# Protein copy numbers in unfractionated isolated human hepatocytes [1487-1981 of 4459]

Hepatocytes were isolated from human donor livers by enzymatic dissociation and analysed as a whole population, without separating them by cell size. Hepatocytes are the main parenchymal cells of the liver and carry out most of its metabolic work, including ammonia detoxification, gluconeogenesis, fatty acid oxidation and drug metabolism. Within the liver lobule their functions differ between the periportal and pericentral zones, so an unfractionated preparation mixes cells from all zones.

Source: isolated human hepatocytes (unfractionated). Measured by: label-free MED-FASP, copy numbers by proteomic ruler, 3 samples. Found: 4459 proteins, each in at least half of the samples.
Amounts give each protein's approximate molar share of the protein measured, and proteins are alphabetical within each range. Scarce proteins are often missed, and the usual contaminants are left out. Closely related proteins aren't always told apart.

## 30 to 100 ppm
gene	description
AAMDC	Mth938 domain-containing protein
ABHD11	sn-1-specific diacylglycerol lipase ABHD11
ACACB	Acetyl-CoA carboxylase 2
ACAT1	
ACLY	ATP-citrate synthase
ACOT9	Acyl-coenzyme A thioesterase 9, mitochondrial
ACP2	Lysosomal acid phosphatase
ADRM1	Proteasomal ubiquitin receptor ADRM1
ADSL	Adenylosuccinate lyase
AGK	Acylglycerol kinase, mitochondrial
AGPAT2	1-acyl-sn-glycerol-3-phosphate acyltransferase beta
AIMP2	Aminoacyl tRNA synthase complex-interacting multifunctional protein 2
ALDH16A1	Aldehyde dehydrogenase family 16 member A1
ALDH18A1	Delta-1-pyrroline-5-carboxylate synthase
ANP32B	Acidic leucine-rich nuclear phosphoprotein 32 family member B
ANXA11	Annexin A11
ANXA9	Annexin A9
AP1M1	AP-1 complex subunit mu-1
AP2A1	AP-2 complex subunit alpha-1
AP2B1	AP-2 complex subunit beta
AP3B1	AP-3 complex subunit beta-1
APOC4	Apolipoprotein C-IV
ARHGAP1	Rho GTPase-activating protein 1
ARL3	ADP-ribosylation factor-like protein 3
ARMC10	Armadillo repeat-containing protein 10
ARMT1	Damage-control phosphatase ARMT1
ARPC1B	Actin-related protein 2/3 complex subunit 1B
AS3MT	Arsenite methyltransferase
ATAD1	Outer mitochondrial transmembrane helix translocase
ATP6V1G1	V-type proton ATPase subunit G 1
ATPAF2	ATP synthase mitochondrial F1 complex assembly factor 2
AUH	Methylglutaconyl-CoA hydratase, mitochondrial
BAG2	BAG family molecular chaperone regulator 2
BAX	Apoptosis regulator BAX
BOK	Bcl-2-related ovarian killer protein
BUB3	Mitotic checkpoint protein BUB3
CA5A	Carbonic anhydrase 5A, mitochondrial
CAPZA2	F-actin-capping protein subunit alpha-2
CARS2	Probable cysteine--tRNA ligase, mitochondrial
CAST	Calpastatin
CD14	Monocyte differentiation antigen CD14
CDC37	Hsp90 co-chaperone Cdc37
CDK11A	Cyclin-dependent kinase 11A
CDS2	Phosphatidate cytidylyltransferase 2
CGN	Cingulin
CHID1	Chitinase domain-containing protein 1
CHMP4B	Charged multivesicular body protein 4b
CHMP5	Charged multivesicular body protein 5
CIRBP	Cold-inducible RNA-binding protein
CLINT1	Clathrin interactor 1
CLPTM1	Putative lipid scramblase CLPTM1
CLPX	ATP-dependent clpX-like chaperone, mitochondrial
CNN3	Calponin-3
CNPY3	Protein canopy homolog 3
COA4	Cytochrome c oxidase assembly factor 4 homolog, mitochondrial
COA6	Cytochrome c oxidase assembly factor 6 homolog
COL6A1	Collagen alpha-1(VI) chain
COQ6	Ubiquinone biosynthesis monooxygenase COQ6, mitochondrial
CREG1	Protein CREG1
CRKL	Crk-like protein
CTSA	Lysosomal protective protein
CTSH	Pro-cathepsin H
CYBC1	Cytochrome b-245 chaperone 1
CYP4V2	Cytochrome P450 4V2
DAP	Death-associated protein 1
DCAF11	DDB1- and CUL4-associated factor 11
DCUN1D1	DCN1-like protein 1
DDC	Aromatic-L-amino-acid decarboxylase
DDX1	ATP-dependent RNA helicase DDX1
DDX19B	ATP-dependent RNA helicase DDX19B
DDX3X/DDX3Y	ATP-dependent RNA helicase DDX3X
DEK	Protein DEK
DENR	Density-regulated protein
DERA	Deoxyribose-phosphate aldolase
DGAT1	Diacylglycerol O-acyltransferase 1
DHRS2	Dehydrogenase/reductase SDR family member 2, mitochondrial
DHRS7B	Dehydrogenase/reductase SDR family member 7B
DNAJA3	DnaJ homolog subfamily A member 3, mitochondrial
DNAJB1	DnaJ homolog subfamily B member 1
DNAJC11	DnaJ homolog subfamily C member 11
DNAJC25	DnaJ homolog subfamily C member 25
DNAJC8	DnaJ homolog subfamily C member 8
DPP7	Dipeptidyl peptidase 2
DRG1	Developmentally-regulated GTP-binding protein 1
DYNC1H1	Cytoplasmic dynein 1 heavy chain 1
EEA1	Early endosome antigen 1
EEF1E1	Eukaryotic translation elongation factor 1 epsilon-1
EHD1	EH domain-containing protein 1
EIF3B	Eukaryotic translation initiation factor 3 subunit B
EIF3C/EIF3CL	Eukaryotic translation initiation factor 3 subunit C
EIF3D	Eukaryotic translation initiation factor 3 subunit D
EIF3H	Eukaryotic translation initiation factor 3 subunit H
EIF3I	Eukaryotic translation initiation factor 3 subunit I
EIF3K	Eukaryotic translation initiation factor 3 subunit K
EIF4B	Eukaryotic translation initiation factor 4B
EIF4E	Eukaryotic translation initiation factor 4E
ELMOD2	ELMO domain-containing protein 2
EMD	Emerin
ENSA	Alpha-endosulfine
ENY2	Transcription and mRNA export factor ENY2
ERAP1	Endoplasmic reticulum aminopeptidase 1
EXOC3L4	Exocyst complex component 3-like protein 4
FAM114A1	Protein NOXP20
FAM136A	Protein FAM136A
FARSB	Phenylalanine--tRNA ligase beta subunit
FBL	rRNA 2'-O-methyltransferase fibrillarin
FCGRT	IgG receptor FcRn large subunit p51
FDFT1	Squalene synthase
FKBP5	Peptidyl-prolyl cis-trans isomerase FKBP5
FLOT1	Flotillin-1
FLOT2	Flotillin-2
FMC1/LUC7L2	Protein FMC1 homolog
FMO4	Dimethylaniline monooxygenase [N-oxide-forming] 4
G3BP1	Ras GTPase-activating protein-binding protein 1
GALK2	N-acetylgalactosamine kinase
GARS1	Glycine--tRNA ligase
GBP1	Guanylate-binding protein 1
GCK	Hexokinase-4
GCKR	Glucokinase regulatory protein
GFM1	Elongation factor G, mitochondrial
GHITM	Growth hormone-inducible transmembrane protein
GJB1	Gap junction beta-1 protein
GK/GK3	Glycerol kinase
GNAS	Guanine nucleotide-binding protein G(s) subunit alpha isoforms short
GNE	Bifunctional UDP-N-acetylglucosamine 2-epimerase/N-acetylmannosamine kinase
GOLT1B	Vesicle transport protein GOT1B
GPHN	Gephyrin
GPX2	Glutathione peroxidase 2
HEXA	Beta-hexosaminidase subunit alpha
HIGD1A	HIG1 domain family member 1A, mitochondrial
HLA-A	HLA class I histocompatibility antigen, A alpha chain
HM13	Signal peptide peptidase
HMGB3	High mobility group protein B3
HMGN1	Non-histone chromosomal protein HMG-14
HMOX2	Heme oxygenase 2
HNRNPH2	Heterogeneous nuclear ribonucleoprotein H2
HNRNPR	Heterogeneous nuclear ribonucleoprotein R
HNRNPUL2	Heterogeneous nuclear ribonucleoprotein U-like protein 2
HS1BP3	HCLS1-binding protein 3
HSD17B7	3-keto-steroid reductase/17-beta-hydroxysteroid dehydrogenase 7
IAH1	Isoamyl acetate-hydrolyzing esterase 1 homolog
IDH3B	Isocitrate dehydrogenase [NAD] subunit beta, mitochondrial
IFITM3	Interferon-induced transmembrane protein 3
IGFALS	Insulin-like growth factor-binding protein complex acid labile subunit
IGLC2/IGLC1/IGLC6	Immunoglobulin lambda constant 2
ILK	Scaffold protein ILK
IPO5	Importin-5
IRGQ	Immunity-related GTPase family Q protein
ISG15	Ubiquitin-like protein ISG15
ITGA1	Integrin alpha-1
ITGB1	Integrin beta-1
KDSR	3-ketodihydrosphingosine reductase
KGD4	Alpha-ketoglutarate dehydrogenase component 4
L2HGDH	L-2-hydroxyglutarate dehydrogenase, mitochondrial
LAMP2	Lysosome-associated membrane glycoprotein 2
LETM1	Mitochondrial proton/calcium exchanger protein
LGALS3BP	Galectin-3-binding protein
LIN7C	Protein lin-7 homolog C
LMF2	Lipase maturation factor 2
LNPK	Endoplasmic reticulum junction formation protein lunapark
LSM2	U6 snRNA-associated Sm-like protein LSm2
LYRM4	LYR motif-containing protein 4
MAIP1	m-AAA protease-interacting protein 1, mitochondrial
MAL2	Protein MAL2
MAP2K1	Dual specificity mitogen-activated protein kinase kinase 1
MCTS1	Malignant T-cell-amplified sequence 1
MED4	Mediator of RNA polymerase II transcription subunit 4
MGAT1	Alpha-1,3-mannosyl-glycoprotein 2-beta-N-acetylglucosaminyltransferase
MICOS13	MICOS complex subunit MIC13
MPI	Mannose-6-phosphate isomerase
MRI1	Methylthioribose-1-phosphate isomerase
MRPL46	Large ribosomal subunit protein mL46
MRPS2	Small ribosomal subunit protein uS2m
MRPS34	Small ribosomal subunit protein mS34
MT-ND1	NADH-ubiquinone oxidoreductase chain 1
MTCH1	Mitochondrial carrier homolog 1
MTX2	Metaxin-2
MYH14	Myosin-14
NAGK	N-acetyl-D-glucosamine kinase
NAGS	N-acetylglutamate synthase, mitochondrial
NARS1	Asparagine--tRNA ligase, cytoplasmic
NARS2	Asparaginyl-tRNA synthetase
NBAS	NBAS subunit of NRZ tethering complex
NDRG1	Protein NDRG1
NDUFAB1	Acyl carrier protein, mitochondrial
NDUFB2	NADH dehydrogenase [ubiquinone] 1 beta subcomplex subunit 2, mitochondrial
NDUFC1	NADH dehydrogenase [ubiquinone] 1 subunit C1, mitochondrial
NEDD8-MDP1	Magnesium-dependent phosphatase 1
NENF	Neudesin
NFS1	Cysteine desulfurase
NLN	Neurolysin, mitochondrial
NMRAL1	NmrA-like family domain-containing protein 1
NMRK1	Nicotinamide riboside kinase 1
NOMO2/NOMO3	BOS complex subunit NOMO2
NOP56	Nucleolar protein 56
NOP58	Nucleolar protein 58
NPEPPS	Puromycin-sensitive aminopeptidase
NPLOC4	Nuclear protein localization protein 4 homolog
NRAS/HRAS	GTPase NRas
NSF	Vesicle-fusing ATPase
NT5C	5'(3')-deoxyribonucleotidase, cytosolic type
NT5DC1	5'-nucleotidase domain-containing protein 1
NUBP2	Cytosolic Fe-S cluster assembly factor NUBP2
NUCB2	Nucleobindin-2
NUDT6	Nucleoside diphosphate-linked moiety X motif 6
OPA1	Dynamin-like GTPase OPA1, mitochondrial
OPA3	Optic atrophy 3 protein
OSBP	Oxysterol-binding protein 1
OSTF1	Osteoclast-stimulating factor 1
OXSM	3-oxoacyl-[acyl-carrier-protein] synthase, mitochondrial
PABPC4	Polyadenylate-binding protein 4
PABPN1/BCL2L2	Polyadenylate-binding protein 2
PAFAH1B2	Platelet-activating factor acetylhydrolase IB subunit alpha2
PARP1	Poly [ADP-ribose] polymerase 1
PARVA	Alpha-parvin
PDCD5	Programmed cell death protein 5
PDF	Peptide deformylase, mitochondrial
PDK3	[Pyruvate dehydrogenase (acetyl-transferring)] kinase isozyme 3, mitochondrial
PEF1	Peflin
PFDN2	Prefoldin subunit 2
PFKFB1	6-phosphofructo-2-kinase/fructose-2,6-bisphosphatase 1
PFKM	ATP-dependent 6-phosphofructokinase, muscle type
PHKA2	Phosphorylase b kinase regulatory subunit alpha, liver isoform
PHYKPL	5-phosphohydroxy-L-lysine phospho-lyase
PITPNA	Phosphatidylinositol transfer protein alpha isoform
PITRM1	Presequence protease, mitochondrial
PKP2	Plakophilin-2
PLAA	Phospholipase A-2-activating protein
PLGRKT	Plasminogen receptor (KT)
PLIN3	Perilipin-3
PPL	Periplakin
PPOX	Protoporphyrinogen oxidase
PPP5C	Serine/threonine-protein phosphatase 5
PPP6R2	Serine/threonine-protein phosphatase 6 regulatory subunit 2
PPT1	Palmitoyl-protein thioesterase 1
PREP	Prolyl endopeptidase
PRKDC	DNA-dependent protein kinase catalytic subunit
PRPF19	Pre-mRNA-processing factor 19
PRPS2	Ribose-phosphate pyrophosphokinase 2
PSMB10	Proteasome subunit beta type-10
PSPH	Phosphoserine phosphatase
PTGR3	Prostaglandin reductase 3
PTRH2	Peptidyl-tRNA hydrolase 2, mitochondrial
PTRHD1	Putative peptidyl-tRNA hydrolase PTRHD1
PUDP	Pseudouridine-5'-phosphatase
PYM1	Partner of Y14 and mago
QNG1	Queuosine 5'-phosphate N-glycosylase/hydrolase
RAB13	Ras-related protein Rab-13
RAB21	Ras-related protein Rab-21
RAB5A	Ras-related protein Rab-5A
RABL3	Rab-like protein 3
RAD23A	UV excision repair protein RAD23 homolog A
RALB	Ras-related protein Ral-B
RELA	Transcription factor p65
RETREG3	Reticulophagy regulator 3
RILP	Rab-interacting lysosomal protein
RMND1	Required for meiotic nuclear division protein 1 homolog
RNASE2	Non-secretory ribonuclease
RNF170	E3 ubiquitin-protein ligase RNF170
RNF185	E3 ubiquitin-protein ligase RNF185
RRAS2	Ras-related protein R-Ras2
RTN1	Reticulon-1
RUVBL2	RuvB-like 2
S100A16	Protein S100-A16
SCO2	Protein SCO2 homolog, mitochondrial
SDF2L1	Stromal cell-derived factor 2-like protein 1
SEC14L4	SEC14-like protein 4
SEC24C	Protein transport protein Sec24C
SEC24D	Protein transport protein Sec24D
SELENOF	Selenoprotein F
SEPTIN10	Septin-10
SEPTIN9	Septin-9
SERPINB6	Serpin B6
SERPINH1	Serpin H1
SGPL1	Sphingosine-1-phosphate lyase 1
SIRT3	NAD-dependent protein deacetylase sirtuin-3, mitochondrial
SIRT5	NAD-dependent protein deacylase sirtuin-5, mitochondrial
SLC22A9	Organic anion transporter 7
SLC25A10	Mitochondrial dicarboxylate carrier
SLC35B1	Solute carrier family 35 member B1
SLC39A11	Zinc transporter ZIP11
SLC66A2	Solute carrier family 66 member 2
SLCO1B3	Solute carrier organic anion transporter family member 1B3
SLCO2B1	Solute carrier organic anion transporter family member 2B1
SMAP	Small acidic protein
SMIM12	Small integral membrane protein 12
SMIM20	Small integral membrane protein 20
SNRPA	U1 small nuclear ribonucleoprotein A
SNRPA1	U2 small nuclear ribonucleoprotein A'
SNRPC	U1 small nuclear ribonucleoprotein C
SNX2	Sorting nexin-2
SNX5	Sorting nexin-5
SORBS3	Vinexin
SPATS2L	SPATS2-like protein
SPG7	Mitochondrial inner membrane m-AAA protease component paraplegin
SRI	Sorcin
SRP54	Signal recognition particle subunit SRP54
SRSF10	Serine/arginine-rich splicing factor 10
STARD5	StAR-related lipid transfer protein 5
STIM1	Stromal interaction molecule 1
STRAP	Serine-threonine kinase receptor-associated protein
STT3B	Dolichyl-diphosphooligosaccharide--protein glycosyltransferase subunit STT3B
SUGT1	Protein SGT1 homolog
SUMF2	Inactive C-alpha-formylglycine-generating enzyme 2
SURF1	Surfeit locus protein 1
TARS2	Threonine--tRNA ligase, mitochondrial
TBL2	Transducin beta-like protein 2
THOP1	Thimet oligopeptidase
TIMM17B	Mitochondrial import inner membrane translocase subunit Tim17-B
TIMM9	Mitochondrial import inner membrane translocase subunit Tim9
TJP2	Tight junction protein 2
TLCD4	TLC domain-containing protein 4
TM7SF2	Delta(14)-sterol reductase TM7SF2
TMEM167A	Protein kish-A
TMEM208	Transmembrane protein 208
TOMM40	Mitochondrial import receptor subunit TOM40 homolog
TOR1AIP2	Torsin-1A-interacting protein 2
TPD52L1	Tumor protein D53
TRAM1	Translocating chain-associated membrane protein 1
TRIM25	E3 ubiquitin/ISG15 ligase TRIM25
TRIM28	Transcription intermediary factor 1-beta
TRIM4	E3 ubiquitin-protein ligase TRIM4
TRIQK	Triple QxxK/R motif-containing protein
TRMT112	Multifunctional methyltransferase subunit TRM112-like protein
TSFM	Elongation factor Ts, mitochondrial
TWF1	Twinfilin-1
TWF2	Twinfilin-2
TXNL1	Thioredoxin-like protein 1
TXNRD1	Thioredoxin reductase 1, cytoplasmic
U2AF1	Splicing factor U2AF 35 kDa subunit
UBE2I	SUMO-conjugating enzyme UBC9
UBE2M	NEDD8-conjugating enzyme Ubc12
UBL5	Ubiquitin-like protein 5
UGT1A3	UDP-glucuronosyltransferase 1A3
UMPS	Uridine 5'-monophosphate synthase
UROD	Uroporphyrinogen decarboxylase
VAMP3/VAMP2	Vesicle-associated membrane protein 3
VPS25	Vacuolar protein-sorting-associated protein 25
VPS4B	Vacuolar protein sorting-associated protein 4B
VPS52	Vacuolar protein sorting-associated protein 52 homolog
VWA8	von Willebrand factor A domain-containing protein 8
ZFYVE19	Abscission/NoCut checkpoint regulator

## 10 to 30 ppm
gene	description
A2M	Alpha-2-macroglobulin
ABCA6	ATP-binding cassette sub-family A member 6
ABCE1	ATP-binding cassette sub-family E member 1
ACBD4	Acyl-CoA-binding domain-containing protein 4
AMBP	Protein AMBP
ANXA13	Annexin A13
AP1G1	AP-1 complex subunit gamma-1
AP1S1	AP-1 complex subunit sigma-1A
APOH	Beta-2-glycoprotein 1
APOO	MICOS complex subunit MIC26
ARL2	ADP-ribosylation factor-like protein 2
ARMC1	Armadillo repeat-containing protein 1
ARSA	Arylsulfatase A
ASMTL	Probable bifunctional dTTP/UTP pyrophosphatase/methyltransferase protein
ATP6V1B2	V-type proton ATPase subunit B, brain isoform
BIN1	Myc box-dependent-interacting protein 1
C11orf68	UPF0696 protein C11orf68
C4BPA	C4b-binding protein alpha chain
CD63	CD63 antigen
CD82	CD82 antigen
CENPV	Centromere protein V
CHTOP	Chromatin target of PRMT1 protein
CIAO2A	Cytosolic iron-sulfur assembly component 2A
CLUH	Clustered mitochondria protein homolog
CMTR2	Cap-specific mRNA (nucleoside-2'-O-)-methyltransferase 2
COBLL1	Cordon-bleu protein-like 1
COL6A3	Collagen alpha-3(VI) chain
COMTD1	Catechol O-methyltransferase domain-containing protein 1
COPS2	COP9 signalosome complex subunit 2
COPS4	COP9 signalosome complex subunit 4
COPS7A	COP9 signalosome complex subunit 7a
CP	Ceruloplasmin
CPSF6	Cleavage and polyadenylation specificity factor subunit 6
CSNK2B	Casein kinase II subunit beta
CYP7B1	Cytochrome P450 7B1
DCAKD	Dephospho-CoA kinase domain-containing protein
DCTN3	Dynactin subunit 3
DDAH2	Putative hydrolase DDAH2
DHODH	Dihydroorotate dehydrogenase (quinone), mitochondrial
DHX15	ATP-dependent RNA helicase DHX15
DMAC2L	ATP synthase subunit s, mitochondrial
DNAJC3	DnaJ homolog subfamily C member 3
DYNLRB1	Dynein light chain roadblock-type 1
EFHD2	EF-hand domain-containing protein D2
EFTUD2	116 kDa U5 small nuclear ribonucleoprotein component
EI24	Etoposide-induced protein 2.4 homolog
EIF5B	Eukaryotic translation initiation factor 5B
ENPP1	Ectonucleotide pyrophosphatase/phosphodiesterase family member 1
ETF1	Eukaryotic peptide chain release factor subunit 1
EWSR1	RNA-binding protein EWS
FABP5	Fatty acid-binding protein 5
FHIT	Bis(5'-adenosyl)-triphosphatase
FKBP8	Peptidyl-prolyl cis-trans isomerase FKBP8
FUBP1	Far upstream element-binding protein 1
GABARAPL1/GABARAP	Gamma-aminobutyric acid receptor-associated protein-like 1
GART	Trifunctional purine biosynthetic protein adenosine-3
GCLM	Glutamate--cysteine ligase regulatory subunit
GCN1	Stalled ribosome sensor GCN1
GDI1	Rab GDP dissociation inhibitor alpha
GET3	ATPase GET3
GHDC	GH3 domain-containing protein
GNA11	Guanine nucleotide-binding protein subunit alpha-11
GNAI3	Guanine nucleotide-binding protein G(i) subunit alpha-3
GOLT1A	Vesicle transport protein GOT1A
GORASP2	Golgi reassembly-stacking protein 2
GPAM	Glycerol-3-phosphate acyltransferase 1, mitochondrial
GPS1	COP9 signalosome complex subunit 1
GRB2	Growth factor receptor-bound protein 2
HARS1	Histidine--tRNA ligase, cytoplasmic
HPCAL1/HPCA	Hippocalcin-like protein 1
HPX	Hemopexin
HSD3B7	3 beta-hydroxysteroid dehydrogenase type 7
HTRA2	Serine protease HTRA2, mitochondrial
HYI	Putative hydroxypyruvate isomerase
IARS1	Isoleucine--tRNA ligase, cytoplasmic
IGHG1	Immunoglobulin heavy constant gamma 1
ITPR2	Inositol 1,4,5-trisphosphate-gated calcium channel ITPR2
IYD	Iodotyrosine deiodinase 1
KCTD21	BTB/POZ domain-containing protein KCTD21
KNG1	Kininogen-1
LAMTOR3	Ragulator complex protein LAMTOR3
LAMTOR5	Ragulator complex protein LAMTOR5
LLGL2	LLGL scribble cell polarity complex component 2
LMO7	LIM domain only protein 7
LPP	Lipoma-preferred partner
LRP1	Prolow-density lipoprotein receptor-related protein 1
LRRFIP1	Leucine-rich repeat flightless-interacting protein 1
LSM3	U6 snRNA-associated Sm-like protein LSm3
MAP4	Microtubule-associated protein 4
MAPK1	Mitogen-activated protein kinase 1
MAVS	Mitochondrial antiviral-signaling protein
MIA2	Melanoma inhibitory activity protein 2
MIEN1	Migration and invasion enhancer 1
MRPL19	Large ribosomal subunit protein bL19m
MT-ND5	NADH-ubiquinone oxidoreductase chain 5
MYO18A	Unconventional myosin-XVIIIa
NAGLU	Alpha-N-acetylglucosaminidase
NUDT21	Cleavage and polyadenylation specificity factor subunit 5
PACSIN2	Protein kinase C and casein kinase substrate in neurons protein 2
PAFAH1B1	Platelet-activating factor acetylhydrolase IB subunit beta
PBDC1	Protein PBDC1
PEX14	Peroxisomal membrane protein PEX14
PFDN5	Prefoldin subunit 5
PFDN6	Prefoldin subunit 6
PFN2	Profilin-2
PIK3AP1	Phosphoinositide 3-kinase adapter protein 1
PIN4	Peptidyl-prolyl cis-trans isomerase NIMA-interacting 4
PPP1R1A	Protein phosphatase 1 regulatory subunit 1A
PREB	Guanine nucleotide-exchange factor SEC12
PRMT5	Protein arginine N-methyltransferase 5
PRPF31	U4/U6 small nuclear ribonucleoprotein Prp31
PRPSAP2	Phosphoribosyl pyrophosphate synthase-associated protein 2
PYCR3	Pyrroline-5-carboxylate reductase 3
RAB27A	Ras-related protein Rab-27A
RAB9A	Ras-related protein Rab-9A
RDH10	Retinol dehydrogenase 10
RPA3	Replication protein A 14 kDa subunit
RPRD1B	Regulation of nuclear pre-mRNA domain-containing protein 1B
RUVBL1	RuvB-like 1
S100A11	Protein S100-A11
SEPTIN11	Septin-11
SF3B1	Splicing factor 3B subunit 1
SF3B2	Splicing factor 3B subunit 2
SF3B3	Splicing factor 3B subunit 3
SLC16A1	Monocarboxylate transporter 1
SLC22A1	Solute carrier family 22 member 1
SLC27A3	Long-chain fatty acid transport protein 3
SLC35A4	SLC35A4 upstream open reading frame protein
SLC39A7	Zinc transporter SLC39A7
SRD5A2	3-oxo-5-alpha-steroid 4-dehydrogenase 2
SRP68	Signal recognition particle subunit SRP68
SRP72	Signal recognition particle subunit SRP72
SRSF9	Serine/arginine-rich splicing factor 9
STAT1	Signal transducer and activator of transcription 1-alpha/beta
SUMO1	Small ubiquitin-related modifier 1
TARDBP	TAR DNA-binding protein 43
THYN1	Thymocyte nuclear protein 1
TIMM50	Mitochondrial import inner membrane translocase subunit TIM50
TMEM176B	Transmembrane protein 176B
TOM1	Target of Myb1 membrane trafficking protein
TRMT10C	tRNA methyltransferase 10 homolog C
UFSP2	Ufm1-specific protease 2
UGT2A3	UDP-glucuronosyltransferase 2A3
USP47	Ubiquitin carboxyl-terminal hydrolase 47
USP9X	Ubiquitin carboxyl-terminal hydrolase 9X
UTP15	U3 small nucleolar RNA-associated protein 15 homolog
VPS26A	Vacuolar protein sorting-associated protein 26A
XAB2	Pre-mRNA-splicing factor SYF1
XPNPEP1	Xaa-Pro aminopeptidase 1
XPNPEP2	Xaa-Pro aminopeptidase 2
XPNPEP3	Xaa-Pro aminopeptidase 3
XPO1	Exportin-1
YTHDF3	YTH domain-containing family protein 3